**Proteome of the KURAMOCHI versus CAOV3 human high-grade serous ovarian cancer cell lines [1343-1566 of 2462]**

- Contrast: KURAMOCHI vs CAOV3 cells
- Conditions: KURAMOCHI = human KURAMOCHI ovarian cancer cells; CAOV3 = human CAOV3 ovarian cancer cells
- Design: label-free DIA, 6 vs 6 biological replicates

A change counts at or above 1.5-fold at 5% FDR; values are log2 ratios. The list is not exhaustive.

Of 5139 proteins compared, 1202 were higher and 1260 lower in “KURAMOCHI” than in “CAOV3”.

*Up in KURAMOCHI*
gene,protein name,log2 fold change,replicates agreeing,q
PHF23,PHD finger protein 23,+1.1,6/6,0.01
KPNA3,Importin subunit alpha-4,+1.1,6/6,8e-08
GALT,Galactose-1-phosphate uridylyltransferase,+1.1,6/6,0.0007
AGL,Glycogen debranching enzyme,+1.1,6/6,3e-09
PSPC1,Paraspeckle component 1,+1.1,6/6,1e-08
COG5,Conserved oligomeric Golgi complex subunit 5,+1.1,6/6,0.001
IKBIP,Inhibitor of nuclear factor kappa-B kinase-interacting protein,+1.1,6/6,2e-05
SUGT1,Protein SGT1 homolog,+1.1,6/6,1e-08
FLNA,Filamin-A,+1.1,6/6,2e-12
MT-CO2,Cytochrome c oxidase subunit 2,+1.1,6/6,4e-08
NUDCD1,NudC domain-containing protein 1,+1.1,6/6,9e-09
CLN5,Bis(monoacylglycero)phosphate synthase CLN5,+1.1,6/6,0.0008
AHCYL2,Adenosylhomocysteinase 3,+1.1,5/6,0.01
FAM20B,Glycosaminoglycan xylosylkinase,+1.1,6/6,0.0001
PKP2,Plakophilin-2,+1.1,6/6,4e-08
GALNS,N-acetylgalactosamine-6-sulfatase,+1.1,6/6,0.0008
YWHAG,14-3-3 protein gamma,+1.1,6/6,2e-06
BST2,Bone marrow stromal antigen 2,+1.1,6/6,3e-06
MRPS31,Small ribosomal subunit protein mS31,+1.1,6/6,0.006
MECR,"Enoyl-[acyl-carrier-protein] reductase, mitochondrial",+1.1,6/6,0.0002
FAM114A1,Protein NOXP20,+1.1,6/6,1e-05
CYB5R3,NADH-cytochrome b5 reductase 3,+1.1,6/6,2e-11
SNX16,Sorting nexin-16,+1.1,6/6,0.01
ARHGAP5,Rho GTPase-activating protein 5,+1.1,6/6,5e-06
ARAP1,"Arf-GAP with Rho-GAP domain, ANK repeat and PH domain-containing protein 1",+1.1,6/6,4e-08
SLC27A4,Long-chain fatty acid transport protein 4,+1.1,6/6,8e-06
CPOX,"Oxygen-dependent coproporphyrinogen-III oxidase, mitochondrial",+1.1,6/6,8e-09
RCN2,Reticulocalbin-2,+1.1,6/6,3e-05
CYB5R1,NADH-cytochrome b5 reductase 1,+1.1,6/6,2e-06
FBXO4,F-box only protein 4,+1.1,6/6,0.007
PCCB,"Propionyl-CoA carboxylase beta chain, mitochondrial",+1.1,6/6,4e-08
ARL5A,ADP-ribosylation factor-like protein 5A,+1.1,3/3,0.05
ACLY,ATP-citrate synthase,+1.1,6/6,1e-09
MAPKAPK2/MAPKAPK3,MAP kinase-activated protein kinase 2,+1.1,6/6,7e-06
TRIP12,E3 ubiquitin-protein ligase TRIP12,+1.1,6/6,8e-07
TBCB,Tubulin-folding cofactor B,+1.1,6/6,4e-09
CAPNS1,Calpain small subunit 1,+1.1,6/6,5e-06
ARPC5,Actin-related protein 2/3 complex subunit 5,+1.1,6/6,9e-07
ALDH5A1,"Succinate-semialdehyde dehydrogenase, mitochondrial",+1.1,6/6,2e-07
QPCTL,Glutaminyl-peptide cyclotransferase-like protein,+1.1,6/6,1e-05
BPNT1,"3'(2'),5'-bisphosphate nucleotidase 1",+1.1,6/6,9e-08
ARL6IP5,PRA1 family protein 3,+1.1,6/6,2e-06
EHD3,EH domain-containing protein 3,+1.1,6/6,0.0007
MRPS16,Small ribosomal subunit protein bS16m,+1.1,6/6,0.002
H1-4/H1-3/H1-2,Histone H1.4,+1.1,6/6,2e-06
BASP1,Brain acid soluble protein 1,+1.1,6/6,2e-05
ACY1,Aminoacylase-1,+1.1,6/6,1e-07
FLAD1,FAD synthase,+1.1,6/6,0.0001
PRP4K,Serine/threonine-protein kinase PRP4 homolog,+1.1,6/6,0.001
UBE2C,Ubiquitin-conjugating enzyme E2 C,+1.1,6/6,0.002
MYH9,Myosin-9,+1.0,6/6,5e-06
PPP1R11,E3 ubiquitin-protein ligase PPP1R11,+1.0,4/5,0.03
ITSN1,Intersectin-1,+1.0,6/6,0.01
GNB1,Guanine nucleotide-binding protein G(I)/G(S)/G(T) subunit beta-1,+1.0,6/6,7e-07
SHROOM3,Protein Shroom3,+1.0,6/6,0.04
MSI2,RNA-binding protein Musashi homolog 2,+1.0,6/6,5e-05
PIP4K2B,Phosphatidylinositol 5-phosphate 4-kinase type-2 beta,+1.0,5/6,0.04
STIP1,Stress-induced-phosphoprotein 1,+1.0,6/6,1e-08
SHPK,Sedoheptulokinase,+1.0,6/6,0.0009
CARMIL1,F-actin-uncapping protein LRRC16A,+1.0,6/6,4e-08
EFHD2,EF-hand domain-containing protein D2,+1.0,6/6,7e-09
PARS2,"Probable proline--tRNA ligase, mitochondrial",+1.0,6/6,0.01
PROCR,Endothelial protein C receptor,+1.0,6/6,0.0001
ANP32E,Acidic leucine-rich nuclear phosphoprotein 32 family member E,+1.0,6/6,2e-07
RNF7,RING-box protein 2,+1.0,6/6,0.001
CHMP4B,Charged multivesicular body protein 4b,+1.0,6/6,1e-06
ARHGEF2,Rho guanine nucleotide exchange factor 2,+1.0,6/6,4e-06
VDAC1,Non-selective voltage-gated ion channel VDAC1,+1.0,6/6,5e-09
CORO7,Coronin-7,+1.0,6/6,8e-06
LRP1,Prolow-density lipoprotein receptor-related protein 1,+1.0,6/6,0.02
BCL10,B-cell lymphoma/leukemia 10,+1.0,6/6,0.02
DSP,Desmoplakin,+1.0,6/6,1e-10
FTO,Alpha-ketoglutarate-dependent dioxygenase FTO,+1.0,6/6,0.0005
CAPZA1,F-actin-capping protein subunit alpha-1,+1.0,6/6,1e-06
ARHGAP1,Rho GTPase-activating protein 1,+1.0,6/6,1e-07
UQCRB,Cytochrome b-c1 complex subunit 7,+1.0,6/6,1e-07
ERMP1,Endoplasmic reticulum metallopeptidase 1,+1.0,6/6,3e-09
CCNY,Cyclin-Y,+1.0,6/6,0.0002
LMCD1,LIM and cysteine-rich domains protein 1,+1.0,6/6,9e-07
AGAP3,"Arf-GAP with GTPase, ANK repeat and PH domain-containing protein 3",+1.0,6/6,0.05
ATG4B,Cysteine protease ATG4B,+1.0,6/6,0.0009
C5orf24,UPF0461 protein C5orf24,+1.0,5/5,0.0005
DLD,"Dihydrolipoyl dehydrogenase, mitochondrial",+1.0,6/6,2e-10
UQCRC2,"Cytochrome b-c1 complex subunit 2, mitochondrial",+1.0,6/6,1e-11
TIMM50,Mitochondrial import inner membrane translocase subunit TIM50,+1.0,6/6,7e-08
ALDH9A1,4-trimethylaminobutyraldehyde dehydrogenase,+1.0,6/6,8e-10
PALM2AKAP2,PALM2-AKAP2 fusion protein,+1.0,6/6,1e-06
NAGK,N-acetyl-D-glucosamine kinase,+1.0,6/6,1e-07
MEAK7,MTOR-associated protein MEAK7,+1.0,6/6,0.0003
IMPA1,Inositol monophosphatase 1,+1.0,6/6,9e-09
KYAT3,Kynurenine--oxoglutarate transaminase 3,+1.0,6/6,7e-09
RCC1L,RCC1-like G exchanging factor-like protein,+1.0,6/6,0.0001
SLC67A1,Solute carrier family 67 member A1,+1.0,6/6,0.006
GMPR,GMP reductase 1,+1.0,6/6,0.002
UBA2,SUMO-activating enzyme subunit 2,+1.0,6/6,7e-10
LASP1,LIM and SH3 domain protein 1,+1.0,6/6,3e-07
MARS2,"Methionine--tRNA ligase, mitochondrial",+1.0,6/6,0.006
HYOU1,Hypoxia up-regulated protein 1,+1.0,6/6,4e-07
PMPCB,Mitochondrial-processing peptidase subunit beta,+1.0,6/6,2e-09
NAXE,NAD(P)H-hydrate epimerase,+1.0,6/6,2e-08
CUX1,Homeobox protein cut-like 1,+1.0,6/6,0.004
URI1,Unconventional prefoldin RPB5 interactor 1,+1.0,6/6,2e-06
PPP3CA,Protein phosphatase 3 catalytic subunit alpha,+1.0,6/6,0.0001
MED14,Mediator of RNA polymerase II transcription subunit 14,+1.0,4/4,0.02
ATAD2,ATPase family AAA domain-containing protein 2,+1.0,6/6,0.02
UBFD1,Ubiquitin domain-containing protein UBFD1,+1.0,6/6,9e-06
COX7A2,"Cytochrome c oxidase subunit 7A2, mitochondrial",+1.0,6/6,1e-07
STK4/STK3,Serine/threonine-protein kinase 4,+1.0,6/6,0.0005
ALDH16A1,Aldehyde dehydrogenase family 16 member A1,+1.0,6/6,5e-06
ZMYND8,MYND-type zinc finger-containing chromatin reader ZMYND8,+1.0,6/6,0.006
SAE1,SUMO-activating enzyme subunit 1,+1.0,6/6,4e-06
SPICE1,Spindle and centriole-associated protein 1,+1.0,6/6,0.002

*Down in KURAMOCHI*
gene,protein,log2 fold change,replicates agreeing,q
MED1,Mediator of RNA polymerase II transcription subunit 1,-1.1,6/6,0.02
HMGB3,High mobility group protein B3,-1.1,6/6,1e-09
SMARCA1,SWI/SNF-related matrix-associated actin-dependent regulator of chromatin subfamily A member 1,-1.1,6/6,9e-05
PM20D2,Xaa-Arg dipeptidase,-1.1,6/6,3e-06
SLC35E1,Solute carrier family 35 member E1,-1.1,6/6,7e-05
MEPCE,7SK snRNA methylphosphate capping enzyme,-1.1,6/6,1e-05
PRXL2A,Peroxiredoxin-like 2A,-1.1,6/6,8e-09
BMS1,Ribosome biogenesis protein BMS1 homolog,-1.1,6/6,1e-07
IER3IP1,Immediate early response 3-interacting protein 1,-1.1,6/6,3e-05
SPG21,Maspardin,-1.1,5/5,0.004
NARS1,"Asparagine--tRNA ligase, cytoplasmic",-1.1,6/6,6e-07
POLDIP3,Polymerase delta-interacting protein 3,-1.1,6/6,3e-09
OSBPL8,Oxysterol-binding protein-related protein 8,-1.1,5/5,8e-05
NACC1,Nucleus accumbens-associated protein 1,-1.1,6/6,2e-07
RDH11,Retinol dehydrogenase 11,-1.1,6/6,2e-09
NUP210,Nuclear pore membrane glycoprotein 210,-1.1,6/6,2e-09
MRPL12,Large ribosomal subunit protein bL12m,-1.1,6/6,3e-09
PFKM,"ATP-dependent 6-phosphofructokinase, muscle type",-1.1,6/6,1e-05
DDX56,Probable ATP-dependent RNA helicase DDX56,-1.1,6/6,7e-07
MTCL1,Microtubule cross-linking factor 1,-1.1,3/3,0.03
HACD3,Very-long-chain (3R)-3-hydroxyacyl-CoA dehydratase 3,-1.1,6/6,2e-07
SLC25A6,ADP/ATP translocase 3,-1.1,6/6,3e-08
ITM2B,Integral membrane protein 2B,-1.1,6/6,8e-06
RUFY1,RUN and FYVE domain-containing protein 1,-1.1,6/6,2e-06
TRAM1,Translocating chain-associated membrane protein 1,-1.1,6/6,6e-07
TK1,"Thymidine kinase, cytosolic",-1.1,6/6,1e-06
ARL8A/ARL8B,ADP-ribosylation factor-like protein 8A,-1.1,6/6,0.0005
PPP4C,Serine/threonine-protein phosphatase 4 catalytic subunit,-1.1,6/6,2e-08
KIF1A,Kinesin-like protein KIF1A,-1.1,3/3,0.0008
H1-0,Histone H1.0,-1.1,6/6,6e-09
ERAP1,Endoplasmic reticulum aminopeptidase 1,-1.1,5/5,0.0002
ATP13A1,Endoplasmic reticulum transmembrane helix translocase,-1.1,6/6,8e-06
PSMC1,26S proteasome regulatory subunit 4,-1.1,6/6,2e-09
NHLRC2,NHL repeat-containing protein 2,-1.1,6/6,1e-08
BSG,Basigin,-1.1,6/6,5e-10
HDHD5,Haloacid dehalogenase-like hydrolase domain-containing 5,-1.1,6/6,6e-07
ACAT2,"Acetyl-CoA acetyltransferase, cytosolic",-1.1,6/6,6e-11
BNIP1,Vesicle transport protein SEC20,-1.1,6/6,1e-05
HSP90AA1,Heat shock protein HSP 90-alpha,-1.1,6/6,1e-10
TSTD1,Thiosulfate:glutathione sulfurtransferase,-1.1,6/6,4e-05
PGS1,"CDP-diacylglycerol--glycerol-3-phosphate 3-phosphatidyltransferase, mitochondrial",-1.1,2/2,0.009
FAM117A,Protein FAM117A,-1.1,3/3,0.001
STXBP3,Syntaxin-binding protein 3,-1.1,6/6,4e-10
MTX3,Metaxin-3,-1.1,3/3,0.003
ZDHHC13,Palmitoyltransferase ZDHHC13,-1.1,4/4,0.002
RAB23,Ras-related protein Rab-23,-1.1,6/6,2e-06
CRKL,Crk-like protein,-1.1,6/6,2e-09
GPKOW,G-patch domain and KOW motifs-containing protein,-1.1,6/6,8e-06
CISD2,CDGSH iron-sulfur domain-containing protein 2,-1.1,6/6,3e-06
POGLUT1,Protein O-glucosyltransferase 1,-1.1,6/6,1e-06
DPYSL2,Dihydropyrimidinase-related protein 2,-1.1,6/6,1e-08
USP5,Ubiquitin carboxyl-terminal hydrolase 5,-1.1,6/6,5e-11
COA4,"Cytochrome c oxidase assembly factor 4 homolog, mitochondrial",-1.1,6/6,7e-05
MCM3,DNA replication licensing factor MCM3,-1.1,6/6,7e-11
ANLN,Anillin,-1.1,4/5,0.01
MAP2K1,Dual specificity mitogen-activated protein kinase kinase 1,-1.1,6/6,2e-06
SAMD1,Sterile alpha motif domain-containing protein 1,-1.1,3/3,0.02
EFR3A,Protein EFR3 homolog A,-1.1,6/6,0.0002
UAP1L1,UDP-N-acetylhexosamine pyrophosphorylase-like protein 1,-1.1,3/3,0.002
SCD,Stearoyl-CoA desaturase,-1.1,6/6,3e-05
BSCL2,Seipin,-1.1,6/6,0.0007
EPS8L2,Epidermal growth factor receptor kinase substrate 8-like protein 2,-1.1,6/6,2e-10
HSD17B4,Peroxisomal multifunctional enzyme type 2,-1.1,6/6,3e-11
PPP1R2,Protein phosphatase inhibitor 2,-1.1,6/6,0.02
ARHGEF16,Rho guanine nucleotide exchange factor 16,-1.1,6/6,0.003
RAB5B,Ras-related protein Rab-5B,-1.1,6/6,7e-07
RABEP2,Rab GTPase-binding effector protein 2,-1.1,4/4,0.005
KCMF1,E3 ubiquitin-protein ligase KCMF1,-1.1,5/5,0.005
OGDH,2-oxoglutarate dehydrogenase complex component E1,-1.1,6/6,8e-10
OARD1,ADP-ribose glycohydrolase OARD1,-1.1,6/6,0.0004
PDS5A,Sister chromatid cohesion protein PDS5 homolog A,-1.1,6/6,7e-07
UBE2A,Ubiquitin-conjugating enzyme E2 A,-1.0,4/4,0.004
TAPBPL,Tapasin-related protein,-1.0,3/3,0.001
ARL6IP1,ADP-ribosylation factor-like protein 6-interacting protein 1,-1.0,6/6,6e-06
YIPF4,Protein YIPF4,-1.0,6/6,0.0004
YIPF3,Protein YIPF3,-1.0,6/6,1e-05
PAPSS2,Bifunctional 3'-phosphoadenosine 5'-phosphosulfate synthase 2,-1.0,5/6,0.01
CDC123,Translation initiation factor eIF2 assembly protein,-1.0,4/4,0.0001
SRP72,Signal recognition particle subunit SRP72,-1.0,6/6,2e-09
ZFYVE16,Zinc finger FYVE domain-containing protein 16,-1.0,5/5,0.002
LAMP1,Lysosome-associated membrane glycoprotein 1,-1.0,6/6,9e-05
CD276,CD276 antigen,-1.0,3/3,0.02
HTATSF1,17S U2 SnRNP complex component HTATSF1,-1.0,6/6,0.002
ETFA,"Electron transfer flavoprotein subunit alpha, mitochondrial",-1.0,6/6,2e-09
PRC1,Protein regulator of cytokinesis 1,-1.0,5/5,0.003
SYTL1,Synaptotagmin-like protein 1,-1.0,5/5,0.003
ZMPSTE24,CAAX prenyl protease 1 homolog,-1.0,6/6,3e-06
HPRT1,Hypoxanthine-guanine phosphoribosyltransferase,-1.0,6/6,1e-09
ESYT1,Extended synaptotagmin-1,-1.0,6/6,2e-10
GSK3B,Glycogen synthase kinase-3 beta,-1.0,6/6,4e-07
GFER,FAD-linked sulfhydryl oxidase ALR,-1.0,5/5,0.02
GTPBP6,Putative GTP-binding protein 6,-1.0,6/6,0.0002
WASHC2A,WASH complex subunit 2A,-1.0,6/6,9e-05
VPS35L,VPS35 endosomal protein-sorting factor-like,-1.0,2/2,0.002
DHCR24,Delta(24)-sterol reductase,-1.0,6/6,9e-10
DHFR,Dihydrofolate reductase,-1.0,6/6,2e-05
IDH3A,"Isocitrate dehydrogenase [NAD] subunit alpha, mitochondrial",-1.0,6/6,1e-08
TMEM87A,Transmembrane protein 87A,-1.0,6/6,4e-05
ITGA2,Integrin alpha-2,-1.0,5/5,0.01
ACAA2,"3-ketoacyl-CoA thiolase, mitochondrial",-1.0,6/6,2e-10
SEC23B,Protein transport protein Sec23B,-1.0,6/6,1e-08
HACD2,Very-long-chain (3R)-3-hydroxyacyl-CoA dehydratase 2,-1.0,6/6,2e-08
SLC25A5,ADP/ATP translocase 2,-1.0,6/6,3e-09
LSG1,Large subunit GTPase 1 homolog,-1.0,6/6,4e-05
SRP68,Signal recognition particle subunit SRP68,-1.0,6/6,5e-09
BTAF1,TATA-binding protein-associated factor 172,-1.0,6/6,0.0003
CGGBP1,CGG triplet repeat-binding protein 1,-1.0,6/6,3e-06
UTP20,Small subunit processome component 20 homolog,-1.0,6/6,4e-05
PRSS21,Testisin,-1.0,4/4,0.005
PWP2,Periodic tryptophan protein 2 homolog,-1.0,6/6,5e-06
TMEM175,Endosomal/lysosomal proton channel TMEM175,-1.0,6/6,0.02
FBXO7,F-box only protein 7,-1.0,6/6,9e-06